== Glycine max GLYMA_18G132100 (Snakin-2) ==

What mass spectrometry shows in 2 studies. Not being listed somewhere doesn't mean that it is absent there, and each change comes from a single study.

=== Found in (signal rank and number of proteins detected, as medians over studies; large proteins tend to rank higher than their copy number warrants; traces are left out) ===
  tempeh (microbial community with Glycine max); #200 of 1100 (1 study)
  miso (microbial community with Glycine max); #590 of 1200 (1 study)

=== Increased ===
  radicles of germinating soybean seeds; 50 mM CaCl2 vs water: 3.2x (n=3)